PE 18:1_19:1

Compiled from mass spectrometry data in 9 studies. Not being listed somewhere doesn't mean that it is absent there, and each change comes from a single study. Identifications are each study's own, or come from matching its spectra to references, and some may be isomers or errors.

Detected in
PANC-1 cells (Homo sapiens) — 2 studies
MIA PaCa-2 cells (Homo sapiens) — 2 studies
ear skin (Mus musculus) — 2 studies
basal ganglia (Mus musculus) — 2 studies
cerebellum (Mus musculus) — 2 studies
medulla (Mus musculus) — 2 studies
midbrain (Mus musculus) — 2 studies
pons (Mus musculus) — 2 studies
thalamus (Mus musculus) — 2 studies
A549 cells (Homo sapiens) — 1 study
A549 cells (Homo sapiens with Rickettsia parkeri) — 1 study
U2OS cells (Homo sapiens) — 1 study
cerebral cortex (Mus musculus) — 1 study
hippocampus (Mus musculus) — 1 study
hypothalamus (Mus musculus) — 1 study
olfactory bulb (Mus musculus) — 1 study

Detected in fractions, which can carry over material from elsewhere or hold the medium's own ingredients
SK-MEL-28 cells, extracellular vesicles (Homo sapiens) — 1 study

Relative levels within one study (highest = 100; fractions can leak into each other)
Mus musculus: pons 100, medulla 98, thalamus 80, cerebellum 77, down to hippocampus 23

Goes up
cerebellum of male and female C57BL/6NCrl mice | 16 weeks vs 3 weeks old | 3.4x (n=16)

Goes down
ear skin of mice at 10 weeks of age | Spade vs wild type at 10 weeks | 2.9x (n=3)
human U2OS osteosarcoma cells expressing Dmr-PERK | dimerizer (24 h) vs untreated | 2x (n=3)

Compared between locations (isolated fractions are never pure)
Mus musculus | cerebellum vs cerebral cortex, both 16 weeks old | 4.8x higher (n=16)
brain regions of 92-week-old wild-type C57BL/6N mice | cerebellum vs cerebral cortex | 3.3x higher (n=16)